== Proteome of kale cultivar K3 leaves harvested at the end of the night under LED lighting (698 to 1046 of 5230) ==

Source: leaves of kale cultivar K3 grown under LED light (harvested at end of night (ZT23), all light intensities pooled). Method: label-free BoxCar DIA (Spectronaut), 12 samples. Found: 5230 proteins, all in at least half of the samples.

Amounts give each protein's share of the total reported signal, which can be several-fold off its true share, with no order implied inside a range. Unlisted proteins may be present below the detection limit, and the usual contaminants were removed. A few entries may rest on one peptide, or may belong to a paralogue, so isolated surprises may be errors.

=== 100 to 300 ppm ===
11271790 (S4 RNA-binding domain-containing protein); A0A0D2ZR27 (Histone H2A); A0A0D2ZRC6 (WD_REPEATS_REGION domain-containing protein); A0A0D2ZSS3 (40S ribosomal protein S28); A0A0D2ZTM8 (NADH-quinone oxidoreductase subunit D domain-containing protein); A0A0D2ZUH9 (Glyoxylate/succinic semialdehyde reductase 1); A0A0D2ZV84 (Proteasome subunit alpha type); A0A0D2ZVJ9 (Uncharacterized protein); A0A0D2ZVZ8 (Uncharacterized protein); A0A0D3A018 (Large ribosomal subunit protein bL33c).
A0A0D3A0T2 (non-specific serine/threonine protein kinase); A0A0D3A100 (Peptidylprolyl isomerase); A0A0D3A154 (Uncharacterized protein); A0A0D3A1B0 (Maternal effect embryo arrest 59); A0A0D3A1Y2 (40S ribosomal protein S3a); A0A0D3A1Z7 (Adenylyl cyclase-associated protein); A0A0D3A222 (Aldedh domain-containing protein); A0A0D3A251 (SWIM-type domain-containing protein); A0A0D3A267 (Aminotran_1_2 domain-containing protein); A0A0D3A2B9 (Aminopeptidase).
A0A0D3A2L0 (Serine hydroxymethyltransferase); A0A0D3A2R5 (Phytocyanin domain-containing protein); A0A0D3A2X0 (Proteasome subunit beta); A0A0D3A2X9 (Aspartate--tRNA ligase); A0A0D3A371 (Cation_ATPase_N domain-containing protein); A0A0D3A3B8 (Threonine synthase); A0A0D3A3R8 (Prohibitin); A0A0D3A3T9 (HABP4_PAI-RBP1 domain-containing protein); A0A0D3A4H5 (Aspartokinase); A0A0D3A658 (Mg-por_mtran_C domain-containing protein).
A0A0D3A6K4 (Arginyl-tRNA synthetase); A0A0D3A6S8 (Imidazole glycerol phosphate synthase hisHF); A0A0D3A7Q7 (Dihydrolipoyl dehydrogenase); A0A0D3A839 (Cysteine synthase); A0A0D3A960 (acetolactate synthase); A0A0D3AC35 (MATH domain-containing protein); A0A0D3AD88 (Coatomer subunit beta'); A0A0D3ADA8 (Phospholipase D); A0A0D3AE96 (NAC-A/B domain-containing protein); A0A0D3AEP8 (GLOBIN domain-containing protein).
A0A0D3AEU6 (t-SNARE coiled-coil homology domain-containing protein); A0A0D3AF10 (UBC core domain-containing protein); A0A0D3AFN9 (40S ribosomal protein S16); A0A0D3AG08 (RCC1-like domain-containing protein); A0A0D3AHD8 (SOR_SNZ domain-containing protein); A0A0D3AI15 (Proline-rich family protein); A0A0D3AI84 (Translation factor GUF1 homolog, chloroplastic); A0A0D3AIC7 (PCI domain-containing protein); A0A0D3AIK6 (DUF642 domain-containing protein); A0A0D3AJ53 (Uncharacterized protein).
A0A0D3AJG7 (15-cis-phytoene synthase); A0A0D3AJY6 (Aspartate aminotransferase); A0A0D3AKA2 (Beta-glucosidase); A0A0D3AKF8 (RuvB-like helicase); A0A0D3AKV3 (Histone H2A); A0A0D3ALB3 (VAMP-like protein YKT61); A0A0D3AM47 (KOW domain-containing protein); A0A0D3AN62 (PspA/IM30 family protein); A0A0D3ANA8 (Glutaredoxin-dependent peroxiredoxin); A0A0D3APC0 (Glutamine amidotransferase type-1 domain-containing protein).
A0A0D3AR66 (Uncharacterized protein); A0A0D3ARN4 (Proteasome subunit alpha type); A0A0D3ARQ6 (3-deoxy-8-phosphooctulonate synthase); A0A0D3ARW7 (CobW C-terminal domain-containing protein); A0A0D3ATV1 (Phytocyanin domain-containing protein); A0A0D3AU12 (Sulfiredoxin); A0A0D3AUA0 (Pectin acetylesterase); A0A0D3AUA7 (Urea-proton symporter DUR3); A0A0D3AUH7 (TPT domain-containing protein); A0A0D3AW77 (Eukaryotic translation initiation factor 3 subunit I).
A0A0D3AW97 (Chlorophyll a-b binding protein, chloroplastic); A0A0D3AX68 (Nop domain-containing protein); A0A0D3AY08 (FeThRed_A domain-containing protein); A0A0D3AY81 (Calnexin homolog); A0A0D3AYN7 (Pentacotripeptide-repeat region of PRORP domain-containing protein); A0A0D3AYR4 (ABC transporter domain-containing protein); A0A0D3AZ93 (F-box/LRR-repeat protein 15-like leucin rich repeat domain-containing protein); A0A0D3AZA1 (Ferritin); A0A0D3AZN7 (CCHC-type domain-containing protein); A0A0D3B032 (Peptidase A1 domain-containing protein).
A0A0D3B045 (Ribonuclease); A0A0D3B114 (Alpha-mannosidase); A0A0D3B1L8 (UTP--glucose-1-phosphate uridylyltransferase); A0A0D3B399 (HATPase_c domain-containing protein); A0A0D3B3Y5 (Ribosomal_S10 domain-containing protein); A0A0D3B4C9 (Rho_N domain-containing protein); A0A0D3B4N6 (Uncharacterized protein); A0A0D3B4Q2 (RRM domain-containing protein); A0A0D3B5K6 (Glutaredoxin domain-containing protein); A0A0D3B5T4 (Chromatin structure-remodeling complex protein SYD).
A0A0D3B5X1 (NTP_transferase domain-containing protein); A0A0D3B6E0 (14_3_3 domain-containing protein); A0A0D3B6Y1 (Aquaporin); A0A0D3B7J6 (PsbP domain-containing protein); A0A0D3B7W6 (Uncharacterized protein); A0A0D3B7Y2 (Cytochrome c domain-containing protein); A0A0D3B7Z5 (Chlorophyll a-b binding protein, chloroplastic); A0A0D3B8J8 (PAP_fibrillin domain-containing protein); A0A0D3B8T2 (Glutathione transferase); A0A0D3B8W1 (small monomeric GTPase).
A0A0D3B8Y1 (Nitrogen regulatory protein P-II homolog); A0A0D3B964 (MFS domain-containing protein); A0A0D3B9A4 (PHB domain-containing protein); A0A0D3B9H3 (Inositol-1-monophosphatase); A0A0D3B9K7 (CCT-theta); A0A0D3B9Q0 (40S ribosomal protein S3a); A0A0D3BC46 (M16C_associated domain-containing protein); A0A0D3BCB0 (CCT-alpha); A0A0D3BCU5 (Sulfate adenylyltransferase); A0A0D3BD05 (Uncharacterized protein).
A0A0D3BDK8 (B box-type domain-containing protein); A0A0D3BE82 (Uncharacterized protein); A0A0D3BEA7 (Uncharacterized protein); A0A0D3BEP9 (Peptidase_M3 domain-containing protein); A0A0D3BEU6 (RRM domain-containing protein); A0A0D3BF37 (Phosphoglycerate mutase-like protein 1); A0A0D3BF54 (GTP cyclohydrolase II); A0A0D3BF55 (Dicarboxylate transporter 2.1, chloroplastic); A0A0D3BFF6 (Myb-like domain-containing protein); A0A0D3BGJ5 (Thylakoid soluble phosphoprotein TSP9).
A0A0D3BHP7 (Beta-glucosidase); A0A0D3BHV2 (Hydrolase_4 domain-containing protein); A0A0D3BJI9 (PLAT domain-containing protein); A0A0D3BJM8 (Haloacid dehalogenase-like hydrolase domain-containing protein At4g39970); A0A0D3BK59 (Phosphoserine aminotransferase); A0A0D3BL09 (Cytochrome P450); A0A0D3BL75 (Aquaporin); A0A0D3BLC5 (40S ribosomal protein S3a); A0A0D3BLE1 (Adenylyl cyclase-associated protein); A0A0D3BMC7 (Ribosomal_L28e domain-containing protein).
A0A0D3BN11 (RRM domain-containing protein); A0A0D3BNK6 (Protein disulfide-isomerase); A0A0D3BNQ3 (CAAD domain-containing protein); A0A0D3BPW3 (Protein TRIGALACTOSYLDIACYLGLYCEROL 4, chloroplastic); A0A0D3BPY9 (Thylakoid lumenal 15 kDa protein 1, chloroplastic); A0A0D3BRD2 (Cytochrome b561 domain-containing protein); A0A0D3BSM9 (Protein disulfide-isomerase); A0A0D3BSV5 (40S ribosomal protein S12); A0A0D3BSY2 (Acetohydroxy-acid synthase small subunit); A0A0D3BT08 (Glutathione peroxidase).
A0A0D3BT80 (Cysteinyl-tRNA synthetase); A0A0D3BTM0 (E1 ubiquitin-activating enzyme); A0A0D3BUK0 (4-(cytidine-5'-diphospho)-2-C-methyl-D-erythritol kinase); A0A0D3BUR4 (AAA domain-containing protein); A0A0D3BUT1 (DUF953 domain-containing protein); A0A0D3BXB6 (Glucan endo-1,3-beta-D-glucosidase); A0A0D3BXP3 (Delta-1-pyrroline-5-carboxylate synthase); A0A0D3BY67 (D-fructose-1,6-bisphosphate 1-phosphohydrolase); A0A0D3BYR6 (15-cis-phytoene desaturase, chloroplastic/chromoplastic); A0A0D3BYT3 (Methanethiol oxidase).
A0A0D3BYT6 (Methanethiol oxidase); A0A0D3BZ21 (Uncharacterized protein); A0A0D3BZH8 (RRM domain-containing protein); A0A0D3BZM5 (Ubiquitin receptor RAD23); A0A0D3BZV5 (GGACT domain-containing protein); A0A0D3BZW4 (PDZ domain-containing protein); A0A0D3C008 (Ferredoxin-thioredoxin reductase, catalytic chain); A0A0D3C0A1 (Prohibitin); A0A0D3C0E7 (glutathione transferase); A0A0D3C0Z6 (Fructose-bisphosphate aldolase).
A0A0D3C1P0 (CYTOSOL_AP domain-containing protein); A0A0D3C239 (Translocation and assembly module TamB C-terminal domain-containing protein); A0A0D3C2E3 (Ribosomal protein); A0A0D3C2E8 (Uncharacterized protein); A0A0D3C3H9 (UDP-glycosyltransferases domain-containing protein); A0A0D3C3N7 (Epithiospecifier protein); A0A0D3C4F4 (Sucrose-phosphate phosphatase); A0A0D3C5V1 (RNA helicase); A0A0D3C630 (Peptidylprolyl isomerase); A0A0D3C6E2 (4-hydroxy-tetrahydrodipicolinate synthase).
A0A0D3C6M5 (CAAD domain-containing protein); A0A0D3C6V4 (Pentacotripeptide-repeat region of PRORP domain-containing protein); A0A0D3C704 (RRM domain-containing protein); A0A0D3C7I9 (Aldo_ket_red domain-containing protein); A0A0D3C8I5 (Cysteine desulfurase); A0A0D3C8I7 (Mg-protoporphyrin IX chelatase); A0A0D3C934 (Protein PLASTID REDOX INSENSITIVE 2, chloroplastic); A0A0D3C9J9 (S1 motif domain-containing protein); A0A0D3CA11 (ML domain-containing protein); A0A0D3CA95 (Aspartate-semialdehyde dehydrogenase).
A0A0D3CAK1 (H(+)-exporting diphosphatase); A0A0D3CAK2 (CobW C-terminal domain-containing protein); A0A0D3CB44 (Tr-type G domain-containing protein); A0A0D3CB45 (WD_REPEATS_REGION domain-containing protein); A0A0D3CB89 (2-isopropylmalate synthase); A0A0D3CBK0 (NmrA domain-containing protein); A0A0D3CBP7 (Endoglucanase); A0A0D3CCT1 (PABS domain-containing protein); A0A0D3CD72 (3-ketoacyl-CoA synthase); A0A0D3CE05 (Phosphoribosylformylglycinamidine synthase).
A0A0D3CE12 (Adenine phosphoribosyltransferase); A0A0D3CEF2 (Inhibitor_I29 domain-containing protein); A0A0D3CFT0 (1-phosphatidylinositol 4-kinase); A0A0D3CGL2 (Starch synthase, chloroplastic/amyloplastic); A0A0D3CGX7 (Pentatricopeptide repeat-containing protein); A0A0D3CHG0 (Glycosyltransferase); A0A0D3CI99 (Delta(24)-sterol reductase); A0A0D3CIN9 (NAD(P)-bd_dom domain-containing protein); A0A0D3CIQ3 (Ras-related protein Rab7); A0A0D3CIV6 (Peptidase A1 domain-containing protein).
A0A0D3CJG7 (Acetate/butyrate--CoA ligase AAE7, peroxisomal); A0A0D3CJX6 (Thioredoxin domain-containing protein); A0A0D3CKC1 (Lipase_GDSL domain-containing protein); A0A0D3CKF1 (Acetyltransferase component of pyruvate dehydrogenase complex); A0A0D3CKK7 (Lysine--tRNA ligase); A0A0D3CKW3 (Methenyltetrahydrofolate cyclohydrolase); A0A0D3CKY1 (LRRNT_2 domain-containing protein); A0A0D3CLB4 (Tyrosine specific protein phosphatases domain-containing protein); A0A0D3CLV2 (Phosphoglycerate mutase (2,3-diphosphoglycerate-independent)); A0A0D3CMR2 (Zeta-carotene desaturase).
A0A0D3CMR5 (ER membrane protein complex subunit 2); A0A0D3CMV8 (Glyceraldehyde-3-phosphate dehydrogenase); A0A0D3CND6 (Peptidylprolyl isomerase); A0A0D3CNU8 (Cysteine protease); A0A0D3CNY3 (Transmembrane protein 147); A0A0D3CP65 (PALP domain-containing protein); A0A0D3CPR7 (Sacchrp_dh_NADP domain-containing protein); A0A0D3CPS1 (Formyltetrahydrofolate synthetase); A0A0D3CQE1 (Malate dehydrogenase); A0A0D3CQQ5 (Chalcone-flavonone isomerase family protein).
A0A0D3CQU9 (Epithiospecifier protein); A0A0D3CQW8 (Acetyltransferase component of pyruvate dehydrogenase complex); A0A0D3CSF1 (RuBisCO large subunit-binding protein subunit beta, chloroplastic); A0A0D3CSH7 (Obg-like ATPase 1); A0A0D3CSX9 (Thylakoid membrane protein slr0575); A0A0D3CTF1 (Glucan endo-1,3-beta-D-glucosidase); A0A0D3CTS1 (Large ribosomal subunit protein bL17c); A0A0D3CUU9 (Rhodanese domain-containing protein); A0A0D3CV53 (Chlorophyll a-b binding protein, chloroplastic); A0A0D3CVQ2 (Factor of DNA methylation 1-5/IDN2 domain-containing protein).
A0A0D3CWL3 (NTP_transferase domain-containing protein); A0A0D3CXC7 (Serine hydroxymethyltransferase); A0A0D3CXY1 (glycerate dehydrogenase); A0A0D3CYA6 (Glutamate decarboxylase); A0A0D3CZN9 (Uncharacterized protein); A0A0D3CZP4 (phosphoglucomutase (alpha-D-glucose-1,6-bisphosphate-dependent)); A0A0D3D0B2 (Uncharacterized protein); A0A0D3D1D8 (L-ascorbate peroxidase); A0A0D3D1E1 (Protein disulfide-isomerase); A0A0D3D1F1 (Nitrate reductase).
A0A0D3D1J6 (Phospho-2-dehydro-3-deoxyheptonate aldolase); A0A0D3D1P5 (V-ATPase 69 kDa subunit); A0A0D3D2A0 (Succinate--CoA ligase); A0A0D3D2A5 (Epimerase domain-containing protein); A0A0D3D2T1 (Plasma membrane ATPase); A0A0D3D3H0 (Homoserine kinase); A0A0D3D4X8 (60S ribosomal protein L13a); A0A0D3D5H5 (PAP_fibrillin domain-containing protein); A0A0D3D5Z6 (Lipase_GDSL domain-containing protein); A0A0D3D6C6 (NTF2 domain-containing protein).
A0A0D3D6Z6 (Bet_v_1 domain-containing protein); A0A0D3D8E9 (Dolichyl-diphosphooligosaccharide--protein glycosyltransferase 48 kDa subunit); A0A0D3D8J4 (heme oxygenase (biliverdin-producing)); A0A0D3DA60 (Dolichyl-diphosphooligosaccharide--protein glycosyltransferase subunit 1); A0A0D3DAV1 (Uncharacterized protein); A0A0D3DAZ1 (Uncharacterized protein); A0A0D3DBJ0 (Alpha-1,4 glucan phosphorylase); A0A0D3DBX8 (Pyr_redox_2 domain-containing protein); A0A0D3DC68 (Fn3_like domain-containing protein); A0A0D3DD15 (SAM domain-containing protein).
A0A0D3DD39 (Probable 6-phosphogluconolactonase); A0A0D3DEK8 (Mo25 family protein); A0A0D3DEV3 (Mg-protoporphyrin IX chelatase); A0A0D3DFY1 (Citrulline--aspartate ligase); A0A0D3DGE8 (Phytocyanin domain-containing protein); A0A0D3DHM5 (D-3-phosphoglycerate dehydrogenase); A0A0D3DHR7 (L-ascorbate peroxidase); A0A0D3DI26 (33 kDa subunit of oxygen evolving system of photosystem II); A0A0D3DIL3 (TPR_REGION domain-containing protein); A0A0D3DIS5 (PRA1 family protein).
A0A0D3DIT0 (Nicotiana lesion-inducing like); A0A0D3DJE7 (Epimerase domain-containing protein); A0A0D3DKC2 (Adenosylhomocysteinase); A0A0D3DKT6 (Ferredoxin); A0A0D3DL05 (Glucose-6-phosphate 1-dehydrogenase); A0A0D3DL12 (Glutamine synthetase); A0A0D3DL31 (ATP:AMP phosphotransferase); A0A0D3DL33 (Peptidyl-prolyl cis-trans isomerase); A0A0D3DLT0 (Peptidase_S9 domain-containing protein); A0A0D3DLX5 (Cytochrome P450 97B3, chloroplastic).
A0A0D3DN09 (Uncharacterized protein); A0A0D3DN12 (DEK_C domain-containing protein); A0A0D3DP74 (Lactoylglutathione lyase); A0A0D3DPB4 (FAD-binding FR-type domain-containing protein); A0A0D3DPH3 (Allene-oxide cyclase); A0A0D3DQH5 (Sulfate adenylyltransferase); A0A0D3DQJ6 (Plastocyanin); A0A0D3DQU3 (Protein disulfide-isomerase); A0A0D3DR12 (Aminotran_1_2 domain-containing protein); A0A0D3DR67 (Uncharacterized protein).
A0A0D3DRF1 (Thiamine pyrophosphate enzyme central domain-containing protein); A0A0D3DRM7 (SAM domain-containing protein); A0A0D3DSB6 (Peptidase_M24 domain-containing protein); A0A0D3DSG6 (Proteasome subunit alpha type); A0A0D3DSS2 (Uncharacterized protein); A0A0D3DTB7 (Methionyl-tRNA synthetase); A0A0D3DTM3 (tRNA (guanine(26)-N(2))-dimethyltransferase); A0A0D3DU44 (Phenylalanyl-tRNA synthetase); A0A0D3DU78 (Protein kinase domain-containing protein); A0A0D3DV06 (Tyrosine specific protein phosphatases domain-containing protein).
A0A0D3DVJ1 (Phytocyanin domain-containing protein); A0A0D3DW11 (GTP_cyclohydro2 domain-containing protein); A0A0D3DW27 (PLAT domain-containing protein); A0A0D3DW52 (Phenylalanine--tRNA ligase); A0A0D3DW60 (Protein transport protein SEC23); A0A0D3DW66 (FHA domain-containing protein); A0A0D3DW81 (D-ribulose kinase); A0A0D3DYA4 (Leucyl-tRNA synthetase); A0A0D3DZM3 (Aquaporin); A0A0D3DZT9 (60S acidic ribosomal protein P1).
A0A0D3E035 (RNase H domain-containing protein); A0A0D3E0A8 (Thioredoxin domain-containing protein); A0A0D3E0Q8 (ATP:AMP phosphotransferase); A0A0D3E1P0 (NTF2 domain-containing protein); A0A0D3E211 (ATP:AMP phosphotransferase); A0A0D3E2R1 (Ferredoxin--NADP reductase, chloroplastic); A0A0D3E2Y9 (Ferredoxin--nitrite reductase, chloroplastic); A0A0D3E361 (Phosphoserine aminotransferase); A0A0D3E3Q8 (beta-ketoacyl-[acyl-carrier-protein] synthase III); A0A0D3E488 (Glutaredoxin domain-containing protein).
A0A0D3E4U6 (Fe2OG dioxygenase domain-containing protein); A0A0D3E4Z1 (Mitochondrial transcription termination factor family protein); A0A0D3E5P4 (Cytochrome P450); A0A0D3E5T6 (Thioredoxin domain-containing protein); A0A0D3E624 (Glucose-6-phosphate isomerase); A0A0D3E636 (Proteasome subunit alpha type); A0A0D3E6C0 (G3BP-like protein); A0A0D3E6P6 (Peptidylprolyl isomerase); A0A0D3E6T9 (Beta-ketoacyl-[acyl-carrier-protein] synthase I); A0A0D3E763 (Lil3 protein).
A0A0D3E7C2 (Uncharacterized protein); A0A0D3E868 (Uncharacterized protein); A0A0D3E9E7 (Nudix hydrolase domain-containing protein); A0A0D3EA36 (Ribosomal_S10 domain-containing protein); A0A0D3EBG1 (Isopentenyl-diphosphate delta-isomerase); A0A0D3ECB2 (non-specific serine/threonine protein kinase); A0A0D3ECI2 (Peptidyl-prolyl cis-trans isomerase); A0A0D3ECW9 (Uncharacterized protein); A0A0D3EDP0 (Sucrose synthase); A0A0D3EDR5 (Germin-like protein).
A0A0D3EDU7 (Sucrose-phosphate synthase); A0A0D3EDW0 (AAA domain-containing protein); A0A0D3EEY7 (Valyl-tRNA synthetase); A0A0D3EG62 (ER membrane protein complex subunit 1); A0A0D3EGU2 (NADH dehydrogenase [ubiquinone] flavoprotein 1, mitochondrial); A0A0D3EHU5 (Assimilatory sulfite reductase (ferredoxin)); A0A0D3EI90 (Ribos_L4_asso_C domain-containing protein); A0A0D3EIE5 (Protein kinase domain-containing protein); GATB (Glutamyl-tRNA(Gln) amidotransferase subunit B, chloroplastic/mitochondrial).